== ZMO1171 beta-N-acetylhexosaminidase in Zymomonas mobilis ==

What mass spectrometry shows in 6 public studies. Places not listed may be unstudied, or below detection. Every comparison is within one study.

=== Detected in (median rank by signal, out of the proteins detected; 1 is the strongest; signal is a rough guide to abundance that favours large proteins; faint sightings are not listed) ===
• cultured cells: no. 920 of 1500 (6 studies, 800 to 980)

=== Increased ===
• cellobiose-adapted growth vs glucose growth, in extracellular fraction (culture supernatant) of Zymomonas mobilis ZM4 expressing Caulobacter crescentus glycosyl hydrolase GH3: 2.5x (n=3)
• sucrose-adapted growth vs glucose growth, in extracellular fraction (culture supernatant) of Zymomonas mobilis ZM4 expressing Caulobacter crescentus glycosyl hydrolase GH3: 2.1x (n=3)
• 25% hydrolysate vs minimal medium, in Zymomonas mobilis ZM4 cultures grown anaerobically: 1.5x (n=3)
• 100% hydrolysate vs minimal medium, in Zymomonas mobilis ZM4 cultures grown anaerobically: 1.8x (n=3)